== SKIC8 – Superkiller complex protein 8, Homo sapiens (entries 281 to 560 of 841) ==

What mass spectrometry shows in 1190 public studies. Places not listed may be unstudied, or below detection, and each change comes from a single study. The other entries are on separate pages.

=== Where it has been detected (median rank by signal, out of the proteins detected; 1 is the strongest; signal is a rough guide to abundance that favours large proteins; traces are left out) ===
thoracic aorta [no. 1800 of 6800 (1 study)]
HUVEC-CS cells [no. 1700 of 5900 (1 study)]
OV81.2 cells [no. 1900 of 7200 (1 study)]
hTERT RPE-1 cells [no. 1900 of 7100 (3 studies, 1500 to 2600)]
skull [no. 1600 of 5100 (1 study)]
SUP-T1 cells [no. 1100 of 2700 (2 studies, 1000 to 1200)]
LP-1 cells [no. 2000 of 8100 (1 study)]
NCI-H1975 cells [no. 1600 of 5500 (2 studies, 1300 to 1900)]
U2OS cells [no. 1600 of 5200 (18 studies, middle half 1300 to 2100)]
UT-7 cells [no. 1700 of 5900 (1 study)]
MFM223 and MDA-MB-231 cells [no. 1800 of 6900 (1 study)]
peripheral blood mononuclear cells [no. 1700 of 6100 (4 studies, 1500 to 2000)]
synovial membrane [no. 1900 of 7000 (1 study)]
monocyte-derived mature dendritic cells (Homo sapiens with Human alphaherpesvirus 2) [no. 1400 of 3900 (1 study)]
cholangiocytes [no. 1900 of 7500 (1 study)]
HSMM-C3 cells [no. 1400 of 4100 (1 study)]
MCF10A cells [no. 1800 of 6300 (7 studies, 1200 to 2400)]
A2780 cells [no. 1700 of 6100 (4 studies, 760 to 2400)]
BT-474 cells [no. 1700 of 5800 (4 studies, 1300 to 2700)]
Mono-Mac-6 cells [no. 1700 of 6000 (1 study)]
sperm [no. 1500 of 4500 (6 studies, 720 to 2400)]
liver endothelial cells [no. 2100 of 8400 (1 study)]
iPSC-derived neurons [no. 1800 of 6800 (6 studies, 780 to 2700)]
kidney organoids [no. 1400 of 3800 (2 studies, 1300 to 1500)]
Ramos cells [no. 1500 of 4500 (5 studies, 910 to 2200)]
PC-3 cells [no. 1700 of 5800 (10 studies, middle half 1600 to 1900)]
KCNR cells [no. 2100 of 8700 (1 study)]
pancreatic duct-like organoids [no. 1500 of 4200 (1 study)]
pancreas [no. 1500 of 4500 (5 studies, 1300 to 1900)]
oocytes [no. 990 of 1900 (1 study)]
MEG-01 cells [no. 1900 of 7300 (2 studies, 1600 to 2300)]
cartilage chondrocytes [no. 1300 of 3100 (1 study)]
HPNE cells [no. 1600 of 4900 (1 study)]
PNT1A cells [no. 1700 of 5300 (1 study)]
SeAx cells [no. 1300 of 3500 (1 study)]
Caco-2 cells (Homo sapiens with Severe acute respiratory syndrome coronavirus 2) [no. 1600 of 5100 (4 studies, 1400 to 2000)]
HCT116 cells [no. 1600 of 4900 (31 studies, middle half 1400 to 1800)]
neural stem cell spheroids [no. 1200 of 2600 (1 study)]
H441 cells [no. 2000 of 7600 (3 studies, 1900 to 2800)]
A673 cells [no. 1800 of 5900 (2 studies, 1600 to 1900)]
activated CD4+ T cells [no. 1300 of 3400 (1 study)]
UM-UC-3 cells [no. 1500 of 4100 (2 studies, 1200 to 1800)]
HBEC3-KT cells [no. 1600 of 4600 (1 study)]
lung endothelial cells [no. 2100 of 8500 (1 study)]
CD8+ T cell clones [no. 1200 of 2800 (1 study)]
MCF-7 cells [no. 1600 of 4600 (28 studies, middle half 1200 to 2300)]
LN-229 cells [no. 1200 of 2900 (1 study)]
bronchial epithelial cells (Homo sapiens with Severe acute respiratory syndrome coronavirus 2) [no. 1700 of 5400 (1 study)]
kidney endothelial cells [no. 2100 of 8500 (1 study)]
Caco-2 cells [no. 1600 of 4900 (6 studies, 1400 to 2700)]
blood outgrowth endothelial cells [no. 2100 of 8300 (1 study)]
telencephalic organoids [no. 1800 of 5900 (1 study)]
pheochromocytoma cells [no. 1400 of 3600 (1 study)]
cardiac endothelial cells [no. 2100 of 8400 (1 study)]
mesenchymal stem cells [no. 1600 of 4800 (4 studies, 1200 to 4200)]
NT2 cells [no. 1800 of 6100 (2 studies, 1300 to 2300)]
astrocytes [no. 1600 of 4800 (2 studies, 1400 to 1800)]
coronary artery smooth muscle cells [no. 1400 of 3600 (2 studies, 1300 to 1500)]
cortical plate [no. 1200 of 2600 (1 study)]
cancer-associated fibroblasts [no. 1900 of 6700 (2 studies, 1500 to 2300)]
LNCaP cells [no. 1600 of 5000 (8 studies, middle half 1400 to 1800)]
urothelial cells [no. 2000 of 7500 (1 study)]
luminal progenitor cells [no. 1800 of 5800 (1 study)]
pancreatic tumor [no. 2100 of 8200 (2 studies, 2100 to 2200)]
jejunal mucosa [no. 1900 of 6400 (1 study)]
LNCaP AI cells [no. 1900 of 6700 (1 study)]
urothelial cells (Homo sapiens with BK polyomavirus) [no. 2000 of 7500 (1 study)]
OCI-AML2 cells [no. 1700 of 5200 (2 studies)]
OKF6/TERT1 cells [no. 1500 of 4100 (1 study)]
Ewing sarcoma cells [no. 2000 of 7300 (1 study)]
DKFZ-BT66 cells [no. 1800 of 5700 (1 study)]
MAST109 cells [no. 2200 of 8700 (1 study)]
SK-OV-3 cells [no. 1500 of 3900 (5 studies, 550 to 2700)]
BxPC-3 cells [no. 1400 of 3400 (2 studies)]
RMG-1 cells [no. 1200 of 2500 (1 study)]
brain microvascular endothelial cells [no. 1800 of 5900 (2 studies, 1700 to 2000)]
HT-29 cells [no. 2100 of 7500 (5 studies, 1600 to 2600)]
NCI-H1650 cells [no. 1400 of 3300 (1 study)]
cardiac organoids [no. 1700 of 5200 (2 studies, 1600 to 1900)]
A549 cells (Homo sapiens with Severe acute respiratory syndrome coronavirus 2) [no. 1500 of 4100 (4 studies, 1200 to 2000)]
MNT-1 cells [no. 1800 of 5800 (2 studies, 1300 to 2300)]
colorectal cancer organoids [no. 1900 of 6200 (3 studies, 1600 to 2000)]
astrocytes (Homo sapiens with Human immunodeficiency virus 1 with Severe acute respiratory syndrome coronavirus 2) [no. 1800 of 5600 (1 study)]
THP-1 cells (Homo sapiens with Semliki Forest virus) [no. 1700 of 4900 (1 study)]
patient-derived glioblastoma cells [no. 1500 of 4100 (1 study)]
astrocytes (Homo sapiens with Severe acute respiratory syndrome coronavirus 2) [no. 1800 of 5600 (1 study)]
A431/CCKBR cells [no. 1400 of 3500 (1 study)]
SUM159PT cells [no. 1800 of 5600 (5 studies, 1300 to 2900)]
iPSC-derived midbrain dopaminergic neurons [no. 2000 of 6800 (2 studies, 1500 to 2400)]
WPMY-1 cells [no. 1300 of 3100 (1 study)]
adipose-derived stem cells [no. 1300 of 3100 (1 study)]
HUVEC [no. 1900 of 6500 (5 studies, 1100 to 2500)]
RT-112 cells [no. 1200 of 2600 (2 studies, 1100 to 1300)]
HFFF2 cells [no. 2000 of 6700 (1 study)]
iPSC-derived retinal pigment epithelium [no. 2100 of 7600 (1 study)]
AGS cells [no. 1700 of 5300 (3 studies, 1600 to 1900)]
fibroblasts (Homo sapiens with Human betaherpesvirus 5) [no. 2000 of 6900 (1 study)]
22Rv1 cells [no. 1700 of 5100 (8 studies, middle half 1400 to 1900)]
iPSC-derived astrocytes (Homo sapiens with JC polyomavirus) [no. 2100 of 7600 (1 study)]
iPSC-derived cortical neurons [no. 1800 of 5500 (2 studies, 1700 to 1900)]
pelvis bone marrow [no. 1800 of 5500 (1 study)]
monocyte-derived mature dendritic cells [no. 1500 of 3900 (1 study)]
mature monocyte-derived dendritic cells [no. 1500 of 3800 (1 study)]
jejunal enterocytes [no. 1900 of 6200 (1 study)]
DKFZ-BT40 cells [no. 1800 of 5600 (1 study)]
H4 neuroglioma cells [no. 1400 of 3500 (1 study)]
iPSC-derived astrocytes [no. 2000 of 6800 (3 studies, 1900 to 2000)]
VCaP cells [no. 1900 of 6300 (2 studies, 1200 to 2700)]
Ewing sarcoma xenograft tumors (Homo sapiens with Mus musculus) [no. 1800 of 5600 (1 study)]
NB4 cells [no. 1700 of 4900 (2 studies, 1500 to 1900)]
NCI-H23 cells [no. 1800 of 5400 (2 studies, 1600 to 2000)]
cytotrophoblast progenitor cells [no. 1300 of 2900 (1 study)]
frontal lobe [no. 1300 of 3000 (1 study)]
vertebra bone marrow [no. 1800 of 5400 (1 study)]
dentate gyrus [no. 1700 of 4900 (1 study)]
lymph node [no. 1100 of 2000 (1 study)]
epidermis of skin equivalent [no. 1500 of 3700 (1 study)]
A1847 cells [no. 1600 of 4400 (1 study)]
trophectoderm stem cells [no. 1300 of 3000 (1 study)]
WaGa cells (Homo sapiens with Merkel cell polyomavirus) [no. 1600 of 4200 (1 study)]
iPSC-derived cardiomyocytes [no. 1700 of 4600 (8 studies, middle half 1200 to 2100)]
RH36 cells [no. 1600 of 4300 (1 study)]
stem cell-derived cardiomyocyte aggregates [no. 1500 of 4000 (1 study)]
CFPAC-1 cells [no. 1100 of 2100 (1 study)]
hCMEC/D3 cells [no. 1800 of 5500 (2 studies, 1800 to 1900)]
pluripotent stem cell-derived neurons [no. 1600 of 4100 (1 study)]
glioblastoma primary cells [no. 1400 of 3200 (1 study)]
RD cells [no. 2200 of 7700 (2 studies, 2100 to 2200)]
BEAS-2B cells [no. 1800 of 5100 (2 studies, 1100 to 2500)]
iPSC-derived podocytes [no. 1400 of 3400 (1 study)]
imBMEP-A cells [no. 1500 of 3500 (1 study)]
prefrontal cortex [no. 2300 of 8500 (1 study)]
RS4;11 cells [no. 1900 of 5800 (1 study)]
HaCaT cells [no. 1600 of 3900 (7 studies, 700 to 2400)]
glioblastoma stem cells [no. 1400 of 2900 (2 studies, 1300 to 1400)]
CD8+ T cells [no. 1300 of 2600 (3 studies, 1100 to 1700)]
urothelial tumor cells [no. 1500 of 3700 (1 study)]
BLM cells [no. 2200 of 7700 (1 study)]
T cells [no. 1600 of 3900 (6 studies, 1100 to 2300)]
high-grade glioma [no. 1700 of 4600 (1 study)]
ARPE-19 cells [no. 2000 of 6600 (2 studies, 1600 to 2400)]
naive pluripotent stem cells [no. 1600 of 4300 (1 study)]
HBLAK cells [no. 1200 of 2400 (1 study)]
glioma stem cells [no. 2300 of 8500 (2 studies, 1900 to 2800)]
intestinal organoid monolayers (Homo sapiens with microbial community) [no. 2000 of 6300 (1 study)]
skin tumor [no. 2000 of 6500 (1 study)]
Patu-T cells [no. 1300 of 2800 (1 study)]
renal proximal tubular epithelial cells [no. 2200 of 7500 (1 study)]
rectal cancer [no. 1600 of 4000 (1 study)]
OCI-AML3 cells [no. 1700 of 4300 (3 studies, 1500 to 1800)]
ECRF24 cells [no. 1500 of 3300 (1 study)]
SF188 cells [no. 1300 of 2800 (1 study)]
ACHN cells [no. 1500 of 3400 (1 study)]
dermal lymphatic endothelial cells [no. 1700 of 4600 (1 study)]
monocyte-derived mature dendritic cells (Homo sapiens with Human alphaherpesvirus 1) [no. 1600 of 3900 (1 study)]
renal proximal tubular epithelial cells (Homo sapiens with BK polyomavirus) [no. 2200 of 7500 (1 study)]
cardiac fibroblasts [no. 1500 of 3200 (2 studies, 1200 to 1700)]
A549-ACE2 cells (Homo sapiens with Severe acute respiratory syndrome-related coronavirus) [no. 2000 of 5700 (1 study)]
ovarian tumor [no. 2200 of 7300 (3 studies, 1600 to 2300)]
HepG2 cells [no. 2100 of 6400 (18 studies, middle half 1700 to 2400)]
MV4-11 cells [no. 2100 of 6700 (5 studies, 1400 to 3400)]
H460 cells [no. 1800 of 4800 (2 studies)]
H4 cells [no. 1900 of 5100 (1 study)]
cortical neurons [no. 1200 of 2200 (1 study)]
MKN cells [no. 1200 of 2200 (1 study)]
trophectoderm-like cells [no. 2400 of 8600 (1 study)]
A549-ACE2 cells (Homo sapiens with Severe acute respiratory syndrome coronavirus 2) [no. 2000 of 5700 (3 studies, 1100 to 2700)]
epidermal keratinocytes [no. 1400 of 2900 (3 studies, 720 to 1700)]
kidney tubulointerstitium [no. 2200 of 6800 (1 study)]
pancreatic neuroendocrine neoplasm [no. 2200 of 7000 (1 study)]
tumor-associated macrophages [no. 1800 of 4700 (2 studies, 1600 to 2000)]
BJ-5ta cells [no. 2100 of 6400 (1 study)]
gastric cancer cell lines [no. 2300 of 7500 (1 study)]
circulating osteoprogenitor cells [no. 1400 of 2900 (1 study)]
bone marrow stromal stem cells [no. 1600 of 3700 (1 study)]
HCCLM3 cells [no. 2000 of 5800 (1 study)]
OVCAR-3 cells [no. 2500 of 8700 (2 studies, 2400 to 2500)]
internal thoracic artery endothelial cells [no. 1400 of 3000 (1 study)]
BT-20 cells [no. 2100 of 6000 (2 studies, 1100 to 3000)]
1411H cells [no. 1200 of 2100 (1 study)]
skin fibroblasts [no. 1700 of 4100 (9 studies, middle half 1500 to 2000)]
NCI-H838 cells [no. 1500 of 3100 (1 study)]
umbilical cord blood [no. 1200 of 2200 (1 study)]
AsPC-1 cells [no. 1700 of 4000 (3 studies, 1200 to 2300)]
adipocytes [no. 1600 of 3700 (2 studies, 1500 to 1800)]
GP2d cells [no. 2100 of 6200 (1 study)]
BT-549 cells [no. 2100 of 5900 (4 studies, 1400 to 3700)]
mature monocyte-derived dendritic cells (Homo sapiens with human herpesvirus 1) [no. 1600 of 3800 (1 study)]
lung tumor [no. 1800 of 4700 (5 studies, 1200 to 2400)]
C3A cells [no. 1600 of 3400 (1 study)]
hippocampus [no. 1700 of 4100 (1 study)]
pancreatic tumor epithelium [no. 1500 of 3200 (1 study)]
143B cells [no. 1800 of 4500 (1 study)]
urothelial tumoroids [no. 1700 of 3800 (1 study)]
bone marrow mesenchymal stromal cells [no. 1900 of 4800 (2 studies, 1700 to 2000)]
RPTEC/TERT1 cells [no. 1600 of 3300 (2 studies, 1300 to 1800)]
PeTa cells [no. 1600 of 3700 (1 study)]
MRC-5 cells [no. 1900 of 4700 (2 studies, 1200 to 2500)]
Hs 578T cells [no. 2000 of 5600 (2 studies, 1600 to 2500)]
keratinocytes [no. 1700 of 4100 (6 studies, 1300 to 2100)]
iPSC-derived microglia [no. 2200 of 6700 (2 studies, 1700 to 2800)]
hESC-derived organoids [no. 2300 of 7200 (1 study)]
HFF-1 cells [no. 1900 of 4700 (4 studies, 1600 to 2100)]
kidney [no. 1500 of 3200 (5 studies, 750 to 1900)]
KM12 cells [no. 2000 of 5500 (2 studies, 1800 to 2300)]
air-liquid interface bronchial epithelial cultures (Homo sapiens with Rhinovirus C) [no. 1200 of 1900 (1 study)]
foreskin fibroblasts [no. 1500 of 3000 (3 studies, 1400 to 3200)]
HD-MB03 cells [no. 1800 of 4300 (2 studies, 1600 to 2000)]
mesangial cells [no. 2300 of 6800 (1 study)]
exocrine pancreas parenchyma [no. 2100 of 5900 (1 study)]
MCF7 and T47D cells [no. 2400 of 7400 (1 study)]
brain organoids (Homo sapiens with Oropouche virus) [no. 2000 of 5200 (1 study)]
liver metastasis [no. 2300 of 7000 (1 study)]
monocyte-derived macrophages [no. 2100 of 5700 (6 studies, 1500 to 2500)]
skeletal muscle fibers [no. 1400 of 2400 (2 studies, 1100 to 1600)]
tonsil [no. 1900 of 5000 (1 study)]
PL45 cells [no. 1400 of 2500 (1 study)]
AC16 cells [no. 2200 of 6500 (2 studies, 1900 to 2600)]
CD3+ T cells [no. 1500 of 3100 (1 study)]
GSC456 glioblastoma stem cells [no. 2300 of 7000 (1 study)]
fibroblasts (Homo sapiens with Murine respirovirus) [no. 2400 of 7300 (1 study)]
hTERT-BJ-5ta fibroblasts [no. 1300 of 2300 (1 study)]
myoblasts [no. 1600 of 3400 (1 study)]
NCH82 cells [no. 1400 of 2600 (1 study)]
NCI-H929 cells [no. 2600 of 8500 (1 study)]
subcutaneous adipose tissue [no. 1700 of 3600 (2 studies, 1100 to 2300)]
head and neck squamous cell carcinoma tumor [no. 2700 of 9200 (1 study)]
visceral adipose tissue [no. 1300 of 2000 (2 studies, 1000 to 1500)]
left ventricle myocardium [no. 1400 of 2700 (1 study)]
LNCaP-abl cells [no. 1200 of 1900 (1 study)]
T24 cells [no. 2100 of 5700 (3 studies, 1500 to 2600)]
HepaRG cells [no. 1300 of 2200 (2 studies, 1200 to 1500)]
A549-ACE2 cells [no. 2100 of 5700 (3 studies, 1000 to 2500)]
NUGC cells [no. 1300 of 2200 (1 study)]
Hs 766T cells [no. 1400 of 2400 (2 studies, 1200 to 1500)]
cancer cell lines [no. 2400 of 6900 (2 studies, 2000 to 2700)]
A375R cells [no. 2100 of 5600 (1 study)]
RC-K8 cells [no. 2500 of 7800 (1 study)]
skeletal muscle myotubes [no. 1700 of 3400 (2 studies, 1300 to 2000)]
ovarian clear cell carcinoma cells [no. 2200 of 6100 (1 study)]
iPSC-derived endothelial cells [no. 2300 of 6700 (1 study)]
AC16 cells (Homo sapiens with Severe acute respiratory syndrome coronavirus 2) [no. 1900 of 4400 (1 study)]
white matter [no. 2100 of 5200 (2 studies, 1800 to 2300)]
LGG275 astrocytoma cells [no. 2100 of 5300 (1 study)]
OMM2.3 cells [no. 1700 of 3300 (1 study)]
colorectal tumor [no. 2100 of 5100 (4 studies, 1300 to 3500)]
SEM cells [no. 2600 of 8100 (1 study)]
monocytes (Homo sapiens with Zika virus) [no. 1500 of 2800 (1 study)]
MKL-1 cells (Homo sapiens with Merkel cell polyomavirus) [no. 1800 of 3900 (1 study)]
neutrophils [no. 1700 of 3200 (3 studies, 1400 to 1900)]
naive B cells [no. 1200 of 1800 (1 study)]
amnion [no. 1300 of 2100 (1 study)]
HFF-1 cells (Homo sapiens with Human betaherpesvirus 5) [no. 2100 of 5100 (1 study)]
melanoma [no. 2500 of 7300 (3 studies, 480 to 3500)]
myotubes [no. 2000 of 4800 (1 study)]
CHLA-266 cells [no. 1500 of 2700 (1 study)]
adrenal gland [no. 2300 of 6300 (3 studies, 2000 to 3100)]
HFFF-TERT fibroblasts [no. 2400 of 6900 (2 studies, 1800 to 3100)]
brainstem organoids [no. 1600 of 3000 (1 study)]
SK-N-BE(2) cells [no. 2400 of 6600 (2 studies, 1300 to 3500)]
liver sinusoidal endothelial cells [no. 2400 of 6800 (1 study)]
bronchial epithelial cells [no. 2000 of 4600 (2 studies, 1500 to 2500)]
chronic lymphocytic leukemia cells [no. 1800 of 3800 (3 studies, 1200 to 2200)]
SCC13 cells [no. 2000 of 4400 (1 study)]
NCI-H292 cells [no. 2300 of 6000 (1 study)]
heart left ventricle [no. 2200 of 5500 (1 study)]
SUIT-2 cells [no. 1400 of 2100 (1 study)]
RCC4 cells [no. 2400 of 6300 (1 study)]
myoblasts (Homo sapiens with Zika virus) [no. 1700 of 3300 (1 study)]
skin-derived mast cells [no. 1900 of 4100 (1 study)]
nasal epithelium ALI culture (Homo sapiens with Severe acute respiratory syndrome coronavirus 2) [no. 2000 of 4300 (1 study)]
nasal epithelium ALI culture [no. 2000 of 4300 (1 study)]
skin [no. 1800 of 3600 (8 studies, middle half 1500 to 2000)]
adipose tissue mast cells [no. 1600 of 3000 (1 study)]
SW1990 cells [no. 2500 of 7000 (1 study)]
transplanted colon organoids [no. 2100 of 4700 (1 study)]
786-O cells [no. 1400 of 2200 (1 study)]
myospheres [no. 1500 of 2500 (1 study)]
bone marrow leukemic blasts [no. 1400 of 2200 (1 study)]
SK-N-SH cells (Homo sapiens with Severe acute respiratory syndrome coronavirus 2) [no. 2100 of 4600 (1 study)]